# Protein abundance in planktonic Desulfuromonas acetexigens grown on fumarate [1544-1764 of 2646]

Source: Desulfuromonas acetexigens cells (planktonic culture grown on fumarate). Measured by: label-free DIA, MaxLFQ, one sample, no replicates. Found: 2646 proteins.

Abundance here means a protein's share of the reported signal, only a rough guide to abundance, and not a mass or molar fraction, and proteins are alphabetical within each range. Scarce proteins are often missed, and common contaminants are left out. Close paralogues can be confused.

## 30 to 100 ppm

| symbol | protein id | protein |
| --- | --- | --- |
| ald | A0A550JGI5 | Alanine dehydrogenase |
| aroB | A0A550JLM1 | 3-dehydroquinate synthase |
| atpE | A0A550JBL1 | ATP synthase subunit c |
| cas5c | A0A550JKG0 | pre-crRNA processing endonuclease |
| cmoA | A0A550JF78 | Carboxy-S-adenosyl-L-methionine synthase |
| corA | A0A550J9E8 | Magnesium transport protein CorA |
| dnaG | A0A550JJ30 | DNA primase |
| dusB | A0A550JDH2 | tRNA-dihydrouridine synthase |
| FL622_00300 | A0A550JKB7 | Tetratricopeptide repeat protein |
| FL622_00390 | A0A550JKD5 | Portal protein |
| FL622_00480 | A0A550JKF0 | Redoxin domain-containing protein |
| FL622_00485 | A0A550JKH9 | Lipoprotein |
| FL622_00545 | A0A550JKG2 | histidine kinase |
| FL622_00785 | A0A550JKK8 | protein-tyrosine-phosphatase |
| FL622_00910 | A0A550JKQ0 | Flavodoxin family protein |
| FL622_01105 | A0A550JKR8 | DUF512 domain-containing protein |
| FL622_01150 | A0A550JKT3 | DUF4388 domain-containing protein |
| FL622_01365 | A0A550JKZ6 | EVE domain-containing protein |
| FL622_01470 | A0A550JKY3 | indole-3-glycerol-phosphate synthase |
| FL622_01500 | A0A550JKZ0 | DUF4236 domain-containing protein |
| FL622_01545 | A0A550JL24 | Ppx/GppA family phosphatase |
| FL622_01560 | A0A550JL23 | Cyclic nucleotide-binding domain-containing protein |
| FL622_01655 | A0A550JL55 | Creatininase family protein |
| FL622_01685 | A0A550JL21 | CCA tRNA nucleotidyltransferase |
| FL622_01705 | A0A550JL41 | DmsE family decaheme c-type cytochrome |
| FL622_01720 | A0A550JL26 | ABC transporter permease |
| FL622_01725 | A0A550JL49 | Uncharacterized protein |
| FL622_02060 | A0A550JLB3 | Diguanylate cyclase |
| FL622_02150 | A0A550JLB0 | Class I SAM-dependent RNA methyltransferase |
| FL622_02190 | A0A550JLC9 | 4Fe-4S dicluster domain-containing protein |
| FL622_02265 | A0A550JLD0 | Lipoprotein |
| FL622_02325 | A0A550JLG7 | Histidinol phosphate phosphatase domain-containing protein |
| FL622_02385 | A0A550JLV1 | Hydrolase |
| FL622_02415 | A0A550JLL2 | Uncharacterized protein |
| FL622_02455 | A0A550JLH5 | Bifunctional oligoribonuclease/PAP phosphatase NrnA |
| FL622_02560 | A0A550JLJ7 | HPr family phosphocarrier protein |
| FL622_02650 | A0A550JLM0 | CreA family protein |
| FL622_02800 | A0A550JLN4 | HDOD domain-containing protein |
| FL622_02970 | A0A550JIP4 | Chemotaxis protein CheX |
| FL622_03025 | A0A550JIN3 | Tetratricopeptide repeat protein |
| FL622_03110 | A0A550JIN8 | Flagellar motor switch protein FliM |
| FL622_03155 | A0A550JIP9 | MinD/ParA family protein |
| FL622_03160 | A0A550JIP7 | FliA/WhiG family RNA polymerase sigma factor |
| FL622_03250 | A0A550JIU7 | Glycine betaine/L-proline ABC transporter ATP-binding protein |
| FL622_03340 | A0A550JIW0 | Diguanylate cyclase |
| FL622_03345 | A0A550JIU0 | Hsp20/alpha crystallin family protein |
| FL622_03480 | A0A550JIV9 | Cobalt-precorrin 5A hydrolase |
| FL622_03525 | A0A550JIX8 | Alpha/beta hydrolase |
| FL622_03920 | A0A550JJ45 | Nitrite/sulfite reductase |
| FL622_04085 | A0A550JJ69 | LysR family transcriptional regulator |
| FL622_04140 | A0A550JJ87 | DNA 3'-5' helicase |
| FL622_04235 | A0A550JJA7 | Type-5 uracil-DNA glycosylase |
| FL622_04245 | A0A550JJC7 | Bifunctional folylpolyglutamate synthase/dihydrofolate synthase |
| FL622_04325 | A0A550JJC4 | CBS domain-containing protein |
| FL622_04485 | A0A550JJF9 | AAA family ATPase |
| FL622_04490 | A0A550JJM0 | DUF3473 domain-containing protein |
| FL622_04505 | A0A550JJF1 | TIGR03087 family PEP-CTERM/XrtA system glycosyltransferase |
| FL622_04550 | A0A550JJG7 | Glycosyltransferase family 2 protein |
| FL622_04560 | A0A550JJH2 | Glycosyltransferase family 4 protein |
| FL622_04815 | A0A550JH38 | Virulence RhuM family protein |
| FL622_04920 | A0A550JH44 | Uncharacterized protein |
| FL622_04925 | A0A550JH54 | cysteine desulfurase |
| FL622_04960 | A0A550JH71 | Right-handed parallel beta-helix repeat-containing protein |
| FL622_05050 | A0A550JH68 | S8 family peptidase |
| FL622_05070 | A0A550JHA3 | Restriction endonuclease subunit S |
| FL622_05215 | A0A550JHA7 | Efflux RND transporter permease subunit |
| FL622_05250 | A0A550JHA2 | Agmatine deiminase family protein |
| FL622_05320 | A0A550JHC7 | Sulfatase-like hydrolase/transferase |
| FL622_05520 | A0A550JHF3 | TlyA family RNA methyltransferase |
| FL622_05525 | A0A550JHG7 | DNA 3'-5' helicase |
| FL622_05710 | A0A550JHJ8 | Flavin reductase family protein |
| FL622_05720 | A0A550JHK4 | NlpC/P60 domain-containing protein |
| FL622_05790 | A0A550JHK0 | Crp/Fnr family transcriptional regulator |
| FL622_05860 | A0A550JHZ3 | Preprotein translocase subunit SecB |
| FL622_06050 | A0A550JHQ2 | Glycosyltransferase family 39 protein |
| FL622_06055 | A0A550JHQ3 | Protein kinase domain-containing protein |
| FL622_06225 | A0A550JHS1 | ROK family protein |
| FL622_06280 | A0A550JHV6 | histidine kinase |
| FL622_06360 | A0A550JHU4 | Riboflavin biosynthesis protein |
| FL622_06695 | A0A550JGC2 | Uncharacterized protein |
| FL622_06785 | A0A550JGF2 | Class I SAM-dependent methyltransferase |
| FL622_06815 | A0A550JGF7 | OmpA family protein |
| FL622_06830 | A0A550JGE8 | Dicarboxylate transport domain-containing protein |
| FL622_06850 | A0A550JGF5 | DUF3300 domain-containing protein |
| FL622_06975 | A0A550JGH4 | Doubled CXXCH motif domain-containing protein |
| FL622_07090 | A0A550JH22 | Lrp/AsnC family transcriptional regulator |
| FL622_07325 | A0A550JGR2 | Flagellar hook-associated protein 2 |
| FL622_07370 | A0A550JGP4 | Cold-shock protein |
| FL622_07425 | A0A550JGR1 | Sigma-54-dependent Fis family transcriptional regulator |
| FL622_07455 | A0A550JGR0 | Hydrogenase |
| FL622_07475 | A0A550JGU5 | Chemotaxis protein |
| FL622_07525 | A0A550JGV4 | Ribonucleoside triphosphate reductase |
| FL622_07585 | A0A550JGU0 | histidine kinase |
| FL622_07895 | A0A550JGZ6 | U32 family peptidase |
| FL622_07965 | A0A550JES4 | Uncharacterized protein |
| FL622_08005 | A0A550JET4 | DUF3999 domain-containing protein |
| FL622_08015 | A0A550JET5 | Sigma-54-dependent Fis family transcriptional regulator |
| FL622_08030 | A0A550JEY1 | Radical SAM protein |
| FL622_08080 | A0A550JEW8 | ABC transporter ATP-binding protein |
| FL622_08185 | A0A550JF06 | histidine kinase |
| FL622_08500 | A0A550JF52 | Radical SAM protein |
| FL622_08530 | A0A550JF38 | ABC transporter ATP-binding protein |
| FL622_08560 | A0A550JFM3 | Lysophospholipid acyltransferase family protein |
| FL622_08565 | A0A550JF66 | DUF2062 domain-containing protein |
| FL622_08575 | A0A550JF50 | Lipid biosynthesis B12-binding/radical SAM protein |
| FL622_08595 | A0A550JF65 | PbpA |
| FL622_08645 | A0A550JF62 | histidine kinase |
| FL622_08665 | A0A550JF81 | M20 family peptidase |
| FL622_08805 | A0A550JF91 | MMPL family transporter |
| FL622_08810 | A0A550JFA6 | DUF3261 domain-containing protein |
| FL622_08960 | A0A550JFC4 | RING-type E3 ubiquitin transferase |
| FL622_09035 | A0A550JFE3 | UbiD family decarboxylase |
| FL622_09180 | A0A550JFI2 | Efflux RND transporter periplasmic adaptor subunit |
| FL622_09270 | A0A550JFJ8 | Rubrerythrin family protein |
| FL622_09330 | A0A550JFJ7 | SLC13 family permease |
| FL622_09395 | A0A550JD58 | histidine kinase |
| FL622_09465 | A0A550JD59 | histidine kinase |
| FL622_09565 | A0A550JD37 | Cytochrome c biogenesis protein CcdA |
| FL622_09790 | A0A550JDB0 | Response regulator |
| FL622_09800 | A0A550JDB1 | histidine kinase |
| FL622_09925 | A0A550JDD5 | histidine kinase |
| FL622_09965 | A0A550JDE6 | Serine protein kinase PrkA |
| FL622_09995 | A0A550JDF6 | C-type cytochrome |
| FL622_10270 | A0A550JDI9 | Cytochrome c-552/DMSO reductase-like haem-binding domain-containing protein |
| FL622_10275 | A0A550JDI4 | CRTAC1 family protein |
| FL622_10295 | A0A550JDK2 | Carboxypeptidase regulatory-like domain-containing protein |
| FL622_10355 | A0A550JBH9 | GGDEF domain-containing protein |
| FL622_10440 | A0A550JB66 | Cytochrome c |
| FL622_10480 | A0A550JB81 | Class I SAM-dependent methyltransferase |
| FL622_10745 | A0A550JC49 | AraC family transcriptional regulator |
| FL622_10750 | A0A550JBP3 | Iron-containing alcohol dehydrogenase |
| FL622_10870 | A0A550JBF4 | Methyl-accepting chemotaxis protein |
| FL622_10895 | A0A550JBF6 | Pyridine nucleotide-disulfide oxidoreductase |
| FL622_10900 | A0A550JBQ4 | Potassium transporter TrkA |
| FL622_10960 | A0A550JBS8 | Circularly permuted type 2 ATP-grasp protein |
| FL622_11110 | A0A550JBL3 | DUF2384 domain-containing protein |
| FL622_11130 | A0A550JBV1 | Peptide-binding protein |
| FL622_11230 | A0A550JBL9 | Helicase |
| FL622_11500 | A0A550JAV1 | PilZ domain-containing protein |
| FL622_12220 | A0A550J8Z4 | Chemotaxis protein CheW |
| FL622_12270 | A0A550J8W8 | Peptidoglycan DD-metalloendopeptidase family protein |
| FL622_12290 | A0A550J8X2 | Replication-associated recombination protein A |
| FL622_12330 | A0A550J9A3 | HDOD domain-containing protein |
| FL622_12500 | A0A550J908 | TRAP transporter TatT component family protein |
| FL622_12665 | A0A550J944 | Toxin |
| FL622_12905 | A0A550J997 | Type II toxin-antitoxin system RelE/ParE family toxin |
| FL622_12955 | A0A550J8J4 | Winged helix-turn-helix transcriptional regulator |
| FL622_13025 | A0A550J8D6 | M23 family metallopeptidase |
| FL622_13050 | A0A550J8F4 | Peptidoglycan DD-metalloendopeptidase family protein |
| FL622_13340 | A0A550J8E9 | Uncharacterized protein |
| FL622_13475 | A0A550J7S0 | Sigma-54-dependent Fis family transcriptional regulator |
| FL622_13505 | A0A550J855 | HDOD domain-containing protein |
| FL622_13580 | A0A550J7T9 | ABC transporter permease subunit |
| FL622_13725 | A0A550J7W6 | Cytotoxic translational repressor of toxin-antitoxin stability system |
| FL622_13800 | A0A550J7X4 | Glutamate synthase |
| FL622_13950 | A0A550J812 | Diacylglycerol kinase family lipid kinase |
| FL622_13990 | A0A550J785 | ArsR family transcriptional regulator |
| FL622_14110 | A0A550J7K3 | Type II toxin-antitoxin system RelE/ParE family toxin |
| FL622_14255 | A0A550J7D5 | TonB family protein |
| FL622_14650 | A0A550J6X6 | DUF2442 domain-containing protein |
| FL622_14660 | A0A550J6R1 | RecQ family ATP-dependent DNA helicase |
| FL622_14965 | A0A550J6D2 | ATP-dependent exonuclease SbcCD, C subunit-like protein |
| FL622_14990 | A0A550J6K3 | Zinc-dependent alcohol dehydrogenase family protein |
| FL622_15020 | A0A550J6K6 | DEAD/DEAH box helicase |
| FL622_15080 | A0A550J6Q4 | ABC transporter ATP-binding protein |
| FL622_15160 | A0A550J6C3 | Nucleotidyltransferase domain-containing protein |
| FL622_15265 | A0A550J6I7 | Uncharacterized protein |
| FL622_15570 | A0A550J628 | CHASE2 domain-containing protein |
| FL622_15680 | A0A550J5Q6 | Metallophosphoesterase |
| FL622_15720 | A0A550J5Q1 | Universal stress protein |
| FL622_16050 | A0A550J5Q5 | Tetratricopeptide repeat protein |
| FL622_16135 | A0A550J5J2 | Monovalent cation/H+ antiporter subunit D family protein |
| FL622_16190 | A0A550J5K2 | Helix-turn-helix transcriptional regulator |
| FL622_16670 | A0A550J3R2 | Pyridoxamine 5'-phosphate oxidase family protein |
| FL622_16690 | A0A550J3Q0 | HAD-IC family P-type ATPase |
| FL622_16715 | A0A550J3S2 | Diguanylate cyclase |
| FL622_16945 | A0A550J3N0 | Precorrin-8X methylmutase |
| FL622_16990 | A0A550J3L6 | DUF169 domain-containing protein |
| flgA | A0A550JIR7 | Flagellar basal body P-ring formation protein FlgA |
| fliN | A0A550JIR6 | Flagellar motor switch protein FliN |
| fliP | A0A550JIQ4 | Flagellar biosynthetic protein FliP |
| fur | A0A550JD20 | Ferric uptake regulation protein |
| gmk | A0A550JKT4 | Guanylate kinase |
| greA | A0A550JKW8 | Transcription elongation factor GreA |
| hisH | A0A550JJ24 | Imidazole glycerol phosphate synthase subunit HisH |
| hslO | A0A550JEX7 | 33 kDa chaperonin |
| hypE | A0A550JGT9 | Hydrogenase expression/formation protein HypE |
| ispE | A0A550JDI2 | 4-diphosphocytidyl-2-C-methyl-D-erythritol kinase |
| ispF | A0A550JBJ0 | 2-C-methyl-D-erythritol 2,4-cyclodiphosphate synthase |
| ispH | A0A550JKL6 | 4-hydroxy-3-methylbut-2-enyl diphosphate reductase |
| mobB | A0A550J7U5 | Molybdopterin-guanine dinucleotide biosynthesis protein B |
| mqnB | A0A550JGB8 | Futalosine hydrolase |
| mtaB | A0A550JLA8 | tRNA (N(6)-L-threonylcarbamoyladenosine(37)-C(2))-methylthiotransferase MtaB |
| mutY | A0A550JBQ5 | Adenine DNA glycosylase |
| nadD | A0A550J800 | Probable nicotinate-nucleotide adenylyltransferase |
| nifU | A0A550JKI1 | Fe-S cluster assembly scaffold protein NifU |
| nrfH | A0A550JKA0 | Cytochrome c nitrite reductase small subunit |
| pgaC | A0A550JD89 | Poly-beta-1,6-N-acetyl-D-glucosamine synthase |
| phnD | A0A550J641 | Phosphate/phosphite/phosphonate ABC transporter substrate-binding protein |
| prsR | A0A550JJJ8 | PEP-CTERM-box response regulator transcription factor |
| recG | A0A550JKW6 | ATP-dependent DNA helicase RecG |
| recQ | A0A550JFE8 | DNA helicase |
| recX | A0A550J6I1 | Regulatory protein RecX |
| rfbC | A0A550JHQ8 | dTDP-4-dehydrorhamnose 3,5-epimerase |
| rnc | A0A550JKR7 | Ribonuclease 3 |
| rnhA | A0A550JJ12 | Ribonuclease H |
| rpe | A0A550JIZ5 | Ribulose-phosphate 3-epimerase |
| rsmB | A0A550JIZ1 | 16S rRNA (cytosine(967)-C(5))-methyltransferase |
| rsmD | A0A550JL25 | 16S rRNA (Guanine(966)-N(2))-methyltransferase RsmD |
| scpB | A0A550JKS5 | SMC-Scp complex subunit ScpB |
| smpB | A0A550JH64 | SsrA-binding protein |
| speE | A0A550JAF7 | Polyamine aminopropyltransferase |
| tatA | A0A550J7V3 | Sec-independent protein translocase protein TatA |
| tcmP | A0A550JBF3 | Three-Cys-motif partner protein TcmP |
| truA | A0A550JD13 | tRNA pseudouridine synthase A |
| tsaA | A0A550JIT9 | tRNA (N6-threonylcarbamoyladenosine(37)-N6)-methyltransferase TrmO |
| tsaB | A0A550JLA9 | tRNA (Adenosine(37)-N6)-threonylcarbamoyltransferase complex dimerization subunit type 1 TsaB |
| ubiX | A0A550JBS0 | Flavin prenyltransferase UbiX |
| uvrC | A0A550J786 | UvrABC system protein C |
| xthA | A0A550JH05 | Exodeoxyribonuclease III |
| yedF | A0A550J6Q5 | Sulfurtransferase-like selenium metabolism protein YedF |